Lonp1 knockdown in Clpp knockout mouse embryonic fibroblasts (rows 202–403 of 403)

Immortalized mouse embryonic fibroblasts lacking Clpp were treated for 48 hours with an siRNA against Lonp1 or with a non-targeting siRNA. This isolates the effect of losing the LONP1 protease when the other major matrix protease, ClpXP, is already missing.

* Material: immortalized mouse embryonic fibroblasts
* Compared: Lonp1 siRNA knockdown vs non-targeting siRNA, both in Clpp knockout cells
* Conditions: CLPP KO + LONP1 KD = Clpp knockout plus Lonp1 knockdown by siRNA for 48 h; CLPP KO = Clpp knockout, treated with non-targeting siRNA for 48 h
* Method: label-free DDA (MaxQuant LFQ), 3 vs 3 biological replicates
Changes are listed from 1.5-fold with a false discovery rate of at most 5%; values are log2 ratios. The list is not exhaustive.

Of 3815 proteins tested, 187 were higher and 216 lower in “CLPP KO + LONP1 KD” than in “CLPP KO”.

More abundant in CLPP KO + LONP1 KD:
Gigyf1 (GRB10-interacting GYF protein 1): +0.7, 3/3 agree; Aarsd1 (Alanyl-tRNA editing protein Aarsd1): +0.7, 3/3 agree; Hspd1 (60 kDa heat shock protein, mitochondrial): +0.7, 3/3 agree; Mrps25 (Small ribosomal subunit protein mS25): +0.7, 3/3 agree; Pdk3 ([Pyruvate dehydrogenase (acetyl-transferring)] kinase isozyme 3, mitochondrial): +0.6, 3/3 agree; Echs1 (Enoyl-CoA hydratase, mitochondrial): +0.6, 3/3 agree; Anxa8 (Annexin A8): +0.6, 3/3 agree; Mrps10 (Small ribosomal subunit protein uS10m): +0.6, 3/3 agree; Ddi2 (Protein DDI1 homolog 2): +0.6, 3/3 agree; Dnaja3 (DnaJ homolog subfamily A member 3, mitochondrial): +0.6, 3/3 agree; Ptcd3 (Small ribosomal subunit protein mS39): +0.6, 3/3 agree; Mrps16 (Small ribosomal subunit protein bS16m): +0.6, 3/3 agree; Gosr1 (Golgi SNAP receptor complex member 1): +0.6, 3/3 agree; Lmnb2 (Lamin-B2): +0.6, 3/3 agree; Trip6 (Thyroid receptor-interacting protein 6): +0.6, 3/3 agree; Glg1 (Golgi apparatus protein 1): +0.6, 3/3 agree; Rab11fip5 (Rab11 family-interacting protein 5): +0.6, 3/3 agree; Rrp1 (Ribosomal RNA processing protein 1 homolog A): +0.6, 3/3 agree; Mrpl3 (Large ribosomal subunit protein uL3m): +0.6, 3/3 agree.

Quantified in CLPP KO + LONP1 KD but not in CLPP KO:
Arid2 (AT-rich interactive domain-containing protein 2): 3/3 replicates; Tars2 (Threonine--tRNA ligase, mitochondrial): 3/3 replicates; Pak4 (Serine/threonine-protein kinase PAK 4): 3/3 replicates; Manba (Beta-mannosidase): 3/3 replicates; Mrps15 (Small ribosomal subunit protein uS15m): 3/3 replicates; Taok3 (Serine/threonine-protein kinase TAO3): 3/3 replicates; Mrpl53 (Large ribosomal subunit protein mL53): 3/3 replicates; Tmem70 (Transmembrane protein 70, mitochondrial): 3/3 replicates; Pcca (Propionyl-CoA carboxylase alpha chain, mitochondrial): 3/3 replicates; Tceal9 (Transcription elongation factor A protein-like 9): 3/3 replicates; Xpnpep3 (Xaa-Pro aminopeptidase 3): 3/3 replicates; Acad8 (Isobutyryl-CoA dehydrogenase, mitochondrial): 3/3 replicates; Llgl2 (LLGL scribble cell polarity complex component 2): 3/3 replicates; Atg4b (Cysteine protease ATG4B): 3/3 replicates; Kctd10 (BTB/POZ domain-containing adapter for CUL3-mediated RhoA degradation protein 3): 3/3 replicates; Ten1 (CST complex subunit TEN1): 3/3 replicates; Vps37a (Vacuolar protein sorting-associated protein 37A): 3/3 replicates; Syf2 (Pre-mRNA-splicing factor SYF2): 3/3 replicates; Cdc34 (Ubiquitin-conjugating enzyme E2 R1): 3/3 replicates; Dcun1d5 (DCN1-like protein 5): 3/3 replicates; Ep400 (E1A-binding protein p400): 3/3 replicates; Ppt2 (Lysosomal thioesterase PPT2): 3/3 replicates; Fn3krp (Ketosamine-3-kinase): 3/3 replicates; Pak1 (Serine/threonine-protein kinase PAK 1): 3/3 replicates; Pdss2 (All trans-polyprenyl-diphosphate synthase PDSS2): 3/3 replicates.
Nosip (Nitric oxide synthase-interacting protein): 3/3 replicates; Dhx33 (ATP-dependent RNA helicase DHX33): 3/3 replicates; Apoo (MICOS complex subunit Mic26): 3/3 replicates; Denr (Density-regulated protein): 3/3 replicates; Cryz (Quinone oxidoreductase): 3/3 replicates; Q8VCE4 (Uncharacterized protein C9orf40 homolog): 3/3 replicates; Tmem120a (Transmembrane protein 120A): 3/3 replicates; Tinf2 (TERF1-interacting nuclear factor 2): 3/3 replicates; Coasy (Bifunctional coenzyme A synthase): 3/3 replicates; Polrmt (DNA-directed RNA polymerase, mitochondrial): 3/3 replicates; Rpusd4 (Pseudouridylate synthase RPUSD4, mitochondrial): 3/3 replicates; Txnrd2 (Thioredoxin reductase 2, mitochondrial): 3/3 replicates; Gga3 (ADP-ribosylation factor-binding protein GGA3): 3/3 replicates; Ndufaf7 (Protein arginine methyltransferase NDUFAF7, mitochondrial): 3/3 replicates; Echdc2 (Enoyl-CoA hydratase domain-containing protein 2, mitochondrial): 3/3 replicates; Kif13a (Kinesin-like protein KIF13A): 3/3 replicates; Pak3 (Serine/threonine-protein kinase PAK 3): 3/3 replicates; Git1 (ARF GTPase-activating protein GIT1): 3/3 replicates; Rbsn (Rabenosyn-5): 3/3 replicates; Clasrp (CLK4-associating serine/arginine rich protein): 3/3 replicates; Eya3 (Protein phosphatase EYA3): 3/3 replicates; Ulk3 (Serine/threonine-protein kinase ULK3): 3/3 replicates; Cmas (N-acylneuraminate cytidylyltransferase): 3/3 replicates; Ap3s1 (AP-3 complex subunit sigma-1): 3/3 replicates; Prkd2 (Serine/threonine-protein kinase D2): 3/3 replicates.
Mocs1 (Molybdenum cofactor biosynthesis protein 1): 3/3 replicates; Asap1 (Arf-GAP with SH3 domain, ANK repeat and PH domain-containing protein 1): 3/3 replicates; Polr3f (DNA-directed RNA polymerase III subunit RPC6): 3/3 replicates; Wwp2 (NEDD4-like E3 ubiquitin-protein ligase WWP2): 3/3 replicates; Spin1 (Spindlin-1): 3/3 replicates; Ube2f (NEDD8-conjugating enzyme UBE2F): 3/3 replicates; Bckdha (2-oxoisovalerate dehydrogenase subunit alpha, mitochondrial): 3/3 replicates; Usp3 (Ubiquitin carboxyl-terminal hydrolase 3): 3/3 replicates; Mrpl20 (Large ribosomal subunit protein bL20m): 3/3 replicates; Arhgef5 (Rho guanine nucleotide exchange factor 5): 3/3 replicates; Coq3 (Ubiquinone biosynthesis O-methyltransferase, mitochondrial): 3/3 replicates; Sumf1 (Formylglycine-generating enzyme): 3/3 replicates; Ints12 (Integrator complex subunit 12): 3/3 replicates; Parp4 (Protein mono-ADP-ribosyltransferase PARP4): 3/3 replicates; Rbl1 (Retinoblastoma-like protein 1): 3/3 replicates; Aff4 (AF4/FMR2 family member 4): 3/3 replicates; Drosha (Ribonuclease 3): 3/3 replicates.

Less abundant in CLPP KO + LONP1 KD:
Cyp51a1 (Lanosterol 14-alpha demethylase): -0.7, 3/3 agree; Fhl3 (Four and a half LIM domains protein 3): -0.7, 3/3 agree; Purb (Transcriptional regulator protein Pur-beta): -0.7, 3/3 agree; Hmgcs1 (Hydroxymethylglutaryl-CoA synthase, cytoplasmic): -0.7, 3/3 agree; Hspg2 (Basement membrane-specific heparan sulfate proteoglycan core protein): -0.7, 3/3 agree; Bcar1 (Breast cancer anti-estrogen resistance protein 1): -0.7, 3/3 agree; Actc1/Acta1 (Actin, alpha cardiac muscle 1): -0.7, 3/3 agree; Ipo7 (Importin-7): -0.7, 3/3 agree; Chtop (Chromatin target of PRMT1 protein): -0.7, 3/3 agree; Rpl7a (Large ribosomal subunit protein eL8): -0.7, 3/3 agree; Lyar (Cell growth-regulating nucleolar protein): -0.7, 3/3 agree; Nedd4 (E3 ubiquitin-protein ligase NEDD4): -0.7, 3/3 agree; Oas1a (2'-5'-oligoadenylate synthase 1A): -0.7, 3/3 agree; Dnajc3 (DnaJ homolog subfamily C member 3): -0.7, 3/3 agree; Cd44 (CD44 antigen): -0.7, 3/3 agree; Scpep1 (Retinoid-inducible serine carboxypeptidase): -0.7, 3/3 agree; Ythdf3 (YTH domain-containing family protein 3): -0.7, 3/3 agree; Ttf2 (Transcription termination factor 2): -0.7, 3/3 agree; B2m (Beta-2-microglobulin): -0.6, 3/3 agree; Adsl (Adenylosuccinate lyase): -0.6, 3/3 agree; Ddx24 (ATP-dependent RNA helicase DDX24): -0.6, 3/3 agree; Arhgap5 (Rho GTPase-activating protein 5): -0.6, 3/3 agree; Lypla1 (Acyl-protein thioesterase 1): -0.6, 3/3 agree; Cox6b1 (Cytochrome c oxidase subunit 6B1): -0.6, 3/3 agree; Ifit1 (Antiviral innate immune response effector IFIT1): -0.6, 3/3 agree; Pclaf (PCNA-associated factor): -0.6, 3/3 agree; Washc5 (WASH complex subunit 5): -0.6, 3/3 agree; Ifitm3 (Interferon-induced transmembrane protein 3): -0.6, 3/3 agree; Mavs (Mitochondrial antiviral-signaling protein): -0.6, 3/3 agree.
Gfpt1 (Glutamine--fructose-6-phosphate aminotransferase [isomerizing] 1): -0.6, 3/3 agree; Fabp5 (Fatty acid-binding protein 5): -0.6, 3/3 agree; Stat2 (Signal transducer and activator of transcription 2): -0.6, 3/3 agree; Celf2 (CUGBP Elav-like family member 2): -0.6, 3/3 agree; Ltbp1 (Latent-transforming growth factor beta-binding protein 1): -0.6, 3/3 agree; Txndc5 (Thioredoxin domain-containing protein 5): -0.6, 3/3 agree; Wdr46 (WD repeat-containing protein 46): -0.6, 3/3 agree; Rpl8 (Large ribosomal subunit protein uL2): -0.6, 3/3 agree; Mmp14 (Matrix metalloproteinase-14): -0.6, 3/3 agree; Rpl34 (Large ribosomal subunit protein eL34): -0.6, 3/3 agree.

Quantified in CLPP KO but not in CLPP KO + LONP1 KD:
Lactb (Serine beta-lactamase-like protein LACTB, mitochondrial): 3/3 replicates; Wls (Protein wntless homolog): 3/3 replicates; Skp2 (S-phase kinase-associated protein 2): 3/3 replicates; Golga5 (Golgin subfamily A member 5): 3/3 replicates; Tamm41 (Phosphatidate cytidylyltransferase, mitochondrial): 3/3 replicates; Map3k7 (Mitogen-activated protein kinase kinase kinase 7): 3/3 replicates; Rassf1 (Ras association domain-containing protein 1): 3/3 replicates; Mrpl57 (Large ribosomal subunit protein mL63): 3/3 replicates; Abcb7 (Iron-sulfur clusters transporter ABCB7, mitochondrial): 3/3 replicates; Nid1 (Nidogen-1): 3/3 replicates; Plekhh2 (Pleckstrin homology domain-containing family H member 2): 3/3 replicates; Bclaf3 (BCLAF1 and THRAP3 family member 3): 3/3 replicates; Utp11 (Probable U3 small nucleolar RNA-associated protein 11): 3/3 replicates; Rtp4 (Receptor-transporting protein 4): 3/3 replicates; Ptpra (Receptor-type tyrosine-protein phosphatase alpha): 3/3 replicates; App (Amyloid-beta precursor protein): 3/3 replicates.
Rpp38 (Ribonuclease P protein subunit p38): 3/3 replicates; Slc7a6os (Probable RNA polymerase II nuclear localization protein SLC7A6OS): 3/3 replicates; Pinx1 (PIN2/TERF1-interacting telomerase inhibitor 1): 3/3 replicates; Sap130 (Histone deacetylase complex subunit SAP130): 3/3 replicates; Smpdl3b (Acid sphingomyelinase-like phosphodiesterase 3b): 3/3 replicates; Sptlc1 (Serine palmitoyltransferase 1): 3/3 replicates; Steap3 (Metalloreductase STEAP3): 3/3 replicates; DSCC1 (Sister chromatid cohesion protein DCC1): 3/3 replicates; Utp23 (rRNA-processing protein UTP23 homolog): 3/3 replicates; Edem3 (ER degradation-enhancing alpha-mannosidase-like protein 3): 3/3 replicates; Map4k5 (Mitogen-activated protein kinase kinase kinase kinase 5): 3/3 replicates; Vps37b (Vacuolar protein sorting-associated protein 37B): 3/3 replicates; Gins2 (DNA replication complex GINS protein PSF2): 3/3 replicates; Ado (2-aminoethanethiol dioxygenase): 3/3 replicates; Plscr3 (Phospholipid scramblase 3): 3/3 replicates; Csnk1g1/Csnk1g2 (Casein kinase I isoform gamma-1): 3/3 replicates.
Paip2b (Polyadenylate-binding protein-interacting protein 2B): 3/3 replicates; Tubgcp4 (Gamma-tubulin complex component 4): 3/3 replicates; Mcl1 (Induced myeloid leukemia cell differentiation protein Mcl-1 homolog): 3/3 replicates; Tbc1d10a (TBC1 domain family member 10A): 3/3 replicates; Ndufb1 (NADH dehydrogenase [ubiquinone] 1 beta subcomplex subunit 1): 3/3 replicates; Aebp1 (Adipocyte enhancer-binding protein 1): 3/3 replicates; Haus2 (HAUS augmin-like complex subunit 2): 3/3 replicates; Gtf2h2 (General transcription factor IIH subunit 2): 3/3 replicates; Piezo1 (Piezo-type mechanosensitive ion channel component 1): 3/3 replicates; Ing5 (Inhibitor of growth protein 5): 3/3 replicates; Tbc1d9b (TBC1 domain family member 9B): 3/3 replicates; Usp34 (Ubiquitin carboxyl-terminal hydrolase 34): 3/3 replicates; Afg3l2 (Mitochondrial inner membrane m-AAA protease component AFG3L2): 3/3 replicates; Jak1 (Tyrosine-protein kinase JAK1): 3/3 replicates; Cenpk (Centromere protein K): 3/3 replicates; Adgre5 (Adhesion G protein-coupled receptor E5): 3/3 replicates.
Mien1 (Migration and invasion enhancer 1): 3/3 replicates; Wdr47 (WD repeat-containing protein 47): 3/3 replicates; Ndufb7 (NADH dehydrogenase [ubiquinone] 1 beta subcomplex subunit 7): 3/3 replicates; Rps6kb2 (Ribosomal protein S6 kinase beta-2): 3/3 replicates; Gtse1 (G2 and S phase-expressed protein 1): 3/3 replicates; Cxxc1 (CXXC-type zinc finger protein 1): 3/3 replicates; Q9D7E4 (UPF0449 protein C19orf25 homolog): 3/3 replicates; Bmp2k (BMP-2-inducible protein kinase): 3/3 replicates; Trappc6b (Trafficking protein particle complex subunit 6B): 3/3 replicates; Akt2 (RAC-beta serine/threonine-protein kinase): 3/3 replicates; Gvin1 (Interferon-induced very large GTPase 1): 3/3 replicates; Prcp (Lysosomal Pro-X carboxypeptidase): 3/3 replicates; Wdr59 (GATOR2 complex protein WDR59): 3/3 replicates; Ints15 (Integrator complex subunit 15): 3/3 replicates; Gnpda2 (Glucosamine-6-phosphate deaminase 2): 3/3 replicates; Adprs (ADP-ribosylhydrolase ARH3): 3/3 replicates.
Cops7b (COP9 signalosome complex subunit 7b): 3/3 replicates; Sowahc (Ankyrin repeat domain-containing protein SOWAHC): 3/3 replicates; Plaat3 (Phospholipase A and acyltransferase 3): 3/3 replicates; Gps2 (G protein pathway suppressor 2): 3/3 replicates; Smg1 (Serine/threonine-protein kinase SMG1): 3/3 replicates; Rufy2 (RUN and FYVE domain-containing protein 2): 3/3 replicates; Ufl1 (E3 UFM1-protein ligase 1): 3/3 replicates; Slc25a22 (Mitochondrial glutamate carrier 1): 3/3 replicates; Gpsm2 (G-protein-signaling modulator 2): 3/3 replicates; Chlsn (Cholesin): 3/3 replicates; Trappc12 (Trafficking protein particle complex subunit 12): 3/3 replicates; Chmp4c (Charged multivesicular body protein 4c): 3/3 replicates; Hspa12b (Heat shock 70 kDa protein 12B): 3/3 replicates.